## Slc38a3 – Sodium-coupled neutral amino acid transporter 3 in Mus musculus [Q9DCP2]

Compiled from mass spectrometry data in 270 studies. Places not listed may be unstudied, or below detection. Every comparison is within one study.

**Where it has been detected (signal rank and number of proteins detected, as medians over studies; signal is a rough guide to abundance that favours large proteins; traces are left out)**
  cerebral microvessels  #210 of 2300 (1 study)
  brain endothelial cells  #350 of 4300 (5 studies, 290 to 830)
  primary neurons  #960 of 9200 (1 study)
  pancreas  #720 of 4800 (4 studies, 280 to 1500)
  cortico-hippocampal neurons  #820 of 3800 (1 study)
  spinal cord stem cell cultures  #1200 of 7700 (1 study)
  retina  #800 of 3000 (14 studies, middle half 650 to 900)
  liver  #1000 of 4800 (88 studies, middle half 750 to 1700)
  hippocampal neurons  #1400 of 7300 (2 studies, 1200 to 1500)
  hepatocytes  #1000 of 3900 (5 studies, 780 to 2500)
  neural retina  #1300 of 6200 (2 studies, 1200 to 1500)
  brainstem  #1200 of 5000 (2 studies, 1100 to 1300)
  primary hepatocytes  #1200 of 4900 (2 studies, 860 to 1600)
  mixed forebrain culture  #1000 of 3300 (1 study)
  astrocytes  #1500 of 6800 (2 studies, 1000 to 2000)
  cortical astrocytes  #1500 of 6500 (1 study)
  pancreatic epithelial cells  #1600 of 5400 (1 study)
  cerebral cortex  #1600 of 5400 (12 studies, middle half 1300 to 2400)
  brain  #1700 of 5800 (35 studies, middle half 1300 to 2300)
  cortex  #1300 of 3400 (4 studies, 420 to 1800)
  cerebellum  #1400 of 3600 (11 studies, middle half 1100 to 1800)
  spinal cord  #1400 of 3400 (4 studies, 1300 to 2100)
  corpus callosum  #1700 of 5100 (2 studies, 1500 to 2000)
  hypothalamus  #1900 of 6200 (6 studies, 800 to 3200)
  thalamus  #2400 of 8800 (1 study)
  bone marrow  #2000 of 6200 (1 study)
  hippocampus  #1800 of 4800 (32 studies, middle half 1400 to 2300)
  microglia  #2200 of 7000 (3 studies, 1900 to 4700)
  circle of Willis  #1700 of 4000 (1 study)
  hippocampal CA pyramidal cell layer  #1700 of 3800 (1 study)
  medial prefrontal cortex  #1400 of 2400 (1 study)
  ventral tegmental area  #1200 of 1700 (1 study)
  forebrain  #2600 of 7600 (1 study)
  prefrontal cortex  #2300 of 5600 (4 studies, 1700 to 3600)
  cardiomyocytes  #2300 of 5500 (1 study)
  liver-recruited macrophages  #2200 of 4600 (1 study)
  hippocampal graft (Homo sapiens with Mus musculus)  #2800 of 7600 (1 study)
  cortical neurons  #2500 of 5400 (3 studies, 1500 to 2600)
  striatum  #2700 of 6100 (6 studies, 1100 to 4500)
  kidney  #3100 of 6500 (4 studies, 2400 to 4500)
  stomach  #3200 of 7100 (1 study)
  olfactory bulb  #2700 of 4800 (2 studies, 1900 to 3600)
  frontal cortex  #2900 of 5400 (2 studies, 1800 to 4100)
  cortical cultures  #2600 of 4200 (1 study)
  large intestine  #3500 of 7300 (1 study)
  heart left ventricle  #2900 of 5000 (1 study)
  nucleus accumbens  #3100 of 5400 (1 study)
  neural stem cells  #2700 of 4000 (1 study)
  left ventricle  #3100 of 5100 (2 studies, 2900 to 3300)
  right ventricle  #3200 of 4900 (1 study)
  heart  #3700 of 6200 (2 studies, 3500 to 4000)
  ovary  #4300 of 7900 (1 study)
  spinal cord neural stem cells  #3700 of 5400 (1 study)
  lung  #4400 of 7000 (1 study)
  colon  #5100 of 8800 (1 study)
  liver sinusoidal endothelial cells  #4400 of 6500 (1 study)

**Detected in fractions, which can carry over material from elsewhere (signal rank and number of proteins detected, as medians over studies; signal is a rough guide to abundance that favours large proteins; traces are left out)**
  brain microvessels, microvascular fragments  #99 of 9100 (1 study)
  cortical neurons, membranes  #190 of 1900 (1 study)
  retina, membranes  #440 of 4200 (1 study)
  retina outer nuclear layer, outer nuclear layer  #460 of 3200 (1 study)
  liver, cytoplasm  #730 of 6600 (1 study)
  brain, extracellular vesicles  #490 of 2500 (2 studies, 280 to 710)
  retina photoreceptor segments, photoreceptor segments  #560 of 3000 (1 study)
  cerebral cortex, synaptosomes  #920 of 8100 (1 study)
  inferior colliculus, synaptosome-enriched P2 fraction  #720 of 4700 (1 study)
  hippocampus, P2 membrane fraction  #600 of 2900 (1 study)
  brain, mitochondria  #520 of 1900 (1 study)
  striatum, synaptic membranes  #700 of 2700 (2 studies, 540 to 870)
  cerebellum, synaptic membranes  #760 of 3000 (1 study)
  brain, membranes  #880 of 3900 (3 studies, 780 to 1100)
  hippocampus, synaptosomes  #1000 of 5000 (3 studies, 660 to 1100)
  liver, membranes  #900 of 3500 (1 study)
  prefrontal cortex, synaptic membranes  #890 of 3100 (1 study)
  striatum, synaptosomes  #1700 of 7800 (1 study)
  hippocampus, cytosol  #2000 of 7800 (1 study)
  cerebral cortex, cytosol  #2100 of 8200 (1 study)

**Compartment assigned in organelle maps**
  plasma membrane  liver

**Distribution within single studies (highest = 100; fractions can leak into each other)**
  liver 100, brain 42, kidney 8
  liver 100, brain 72, kidney 30
  liver 100, brain 49, bone marrow 42, spleen 38, down to heart 15
  dorsal spinal cord 100

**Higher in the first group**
  4 weeks vs 1 week of age [brain of C57BL/6J mice]: 1.5-fold (n=9)
  4 weeks vs 1 week of age [kidney of C57BL/6J mice]: quantified only in 4 weeks (n=10)
  ischemia-reperfusion injury vs sham, both on control diet [kidney of male mice]: 1.6-fold (n=3)
  ischemia-reperfusion injury vs sham, both on methionine-deprived diet [kidney of male mice]: 1.9-fold (n=3)
  SEKI melanoma xenograft cachexia vs tumour-free controls, females [liver of BALB/c nude mice]: 1.5-fold (n=2)
  SEKI melanoma xenograft cachexia vs tumour-free controls, males [liver of BALB/c nude mice]: 1.5-fold (n=2)
  NPLC0393 vs no NPLC0393, both with CCl4 [liver of male C57BL/6 mice]: 1.3-fold (n=3)
  4 weeks vs 1 week of age [liver of C57BL/6J mice]: 4.1-fold (n=10)
  p62 T352A knock-in vs p62 wild type, both with hepatocyte Atg7 knockout [cytoplasmic fraction of livers from 3-month-old C57BL/6 mice]: 4.3-fold
  C26 tumour-bearing cachexia vs PBS control, both vehicle-treated [liver of adult male CD2F1 mice]: 2.4-fold (n=4)
  long-acting glucagon analogue vs vehicle, chow diet [liver of mice]: 6.2-fold (n=4)
  long-acting glucagon analogue vs vehicle, wild type on high-fat diet [liver of mice]: 4.5-fold (n=4)
  24 h 2D culture of primary hepatocytes vs whole liver [primary hepatocytes isolated from liver of adult male C57BL/6NTac mice and 2D-cultured vs liver of adult male C57BL/6NTac mice]: 1.5-fold (n=8)
  glutamatergic neuron-specific Fbxo7 knockout vs wild type [synaptic membrane fraction from striatum of mice]: 1.8-fold (n=3)

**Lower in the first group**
  Pex2 knockout vs control [brainstem of 10-day-old mice]: 1.6-fold (n=5)
  Pex2 knockout vs control [cerebellum of 10-day-old mice]: 1.7-fold (n=5)
  type 2 diabetes (DMSO vehicle) vs healthy control [hippocampus of adult mice]: 2.2-fold (n=4)
  DEN-induced tumor vs saline-treated liver [mitochondria isolated from liver of adult C3H/HeJ mice]: 2.9-fold (n=8)
  CDAHFD vs regular chow [liver of mice]: 1.6-fold (n=6)
  high-fat diet vs chow diet, both vehicle-treated [liver tissue of adult male C57BL/6N mice on a high-fat diet vs liver tissue of adult male C57BL/6N mice on a chow diet]: 2-fold (n=3)
  IMT vs vehicle, both on a chow diet [ultrapure mitochondria isolated from liver of adult male C57BL/6N mice on a chow diet]: 1.6-fold (n=3)
  high-fat diet vs normal chow diet [liver of adult male C57BL/6J mice]: 2.1-fold (n=2)
  hepatocyte Tsc1 knockout vs wild type [livers of adult female mice after 24 h fasting]: 2-fold (n=4)
  hepatocyte Tsc1 knockout with RagA GTP vs wild type [livers of adult female mice after 24 h fasting]: 2.5-fold (n=4)
  advanced NASH (fibrotic) vs normal [liver of mice]: 3.2-fold (n=8)
  high-fat diet vs regular chow diet, 6 months [liver of Ldlr-deficient mice]: 2-fold (n=6)
  hepatocyte-specific Atg7 knockout vs control [cytoplasmic fraction of livers from 3-month-old C57BL/6 mice]: 4.2-fold
  hepatocyte Atg7 knockout with p62 S351A vs control [cytoplasmic fraction of livers from 3-month-old C57BL/6 mice]: 3-fold
  high-fat diet vs normal chow diet [liver of mice]: 2.1-fold (n=8)
  cerulein-induced acute pancreatitis vs sham [pancreas of mice]: 1.6-fold (n=6)

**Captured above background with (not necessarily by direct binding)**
  astrocyte TurboID pull-down vs tdTomato control pull-down, both PBS-injected [streptavidin pull-downs of biotinylated proteins from cortex of adult mice with astrocyte-specific AAV expression]: 3.1-fold (n=3)
  astrocyte TurboID pull-down vs tdTomato control pull-down, both LPS-injected [streptavidin pull-downs of biotinylated proteins from cortex of adult mice with astrocyte-specific AAV expression]: 4.3-fold (n=3)
  astrocyte TurboID endfoot pull-down vs tdTomato control pull-down, both PBS-injected [streptavidin pull-downs of biotinylated proteins from isolated cortical blood vessels of adult mice with astrocyte-specific AAV expression]: 6.1-fold (n=3)
  Aldh1l1-TurboID astrocyte pull-down vs no-TurboID control pull-down [streptavidin pull-downs from cortex of adult mice]: quantified only in astrocyte TurboID (n=5)
  TRF2 ChIP vs IgG ChIP [ChIP pull-downs of crosslinked chromatin from mouse liver]: 2.5-fold (n=4)

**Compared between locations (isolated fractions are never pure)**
  brain capillary fraction vs whole brain lysate [Mus musculus]: 3.4-fold higher (n=4)
  isolated brain endothelial cells vs full brain tissue [Mus musculus]: 2.5-fold higher (n=4)
  dentate gyrus granule cells vs CA pyramidal cells [Mus musculus]: 3-fold lower (n=2)
  dorsal spinal cord vs dorsal root ganglia [Mus musculus]: quantified only in Spinal cord (n=6)
  kidney vs brain [Mus musculus]: 5-fold lower (n=2)
  kidney vs brain [Mus musculus]: 2.4-fold lower (n=2)
  kidney vs liver, ZT4 [Mus musculus nuclear extract]: 19-fold lower (n=3)
  kidney vs liver, ZT10 [Mus musculus nuclear extract]: 16-fold lower (n=3)
  lobule layer 8 vs lobule layer 1 [hepatocytes sorted by CD73 and E-cadherin from mouse liver]: 2.4-fold higher (n=5)
  liver vs brain [Mus musculus]: 2.4-fold higher (n=2)
  liver vs brain [Mus musculus]: 1.4-fold higher (n=2)
  lung vs liver [Mus musculus membranes]: quantified only in Liver untreated (n=3)
  lung vs liver, ZT7 [Mus musculus nuclear extract]: quantified only in Liver ZT7 (n=3)
  lung vs liver, ZT10 [Mus musculus nuclear extract]: quantified only in Liver ZT10 (n=3)

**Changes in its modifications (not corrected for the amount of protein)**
  S51 phosphorylation (Q9DCP2): long-acting glucagon analogue vs vehicle, chow diet [liver of mice]: 7.7-fold higher (n=4)
  S51 phosphorylation (Q9DCP2): long-acting glucagon analogue vs vehicle, wild type on high-fat diet [liver of mice]: 4.2-fold higher (n=4)
  S53 phosphorylation (Q9DCP2): TrkC D240A;D242A knock-in vs wild type [cortex of 4-6 week-old mice]: 1.9-fold lower (n=4)
  S53 phosphorylation (Q9DCP2): long-acting glucagon analogue vs vehicle, chow diet [liver of mice]: 6.8-fold higher (n=4)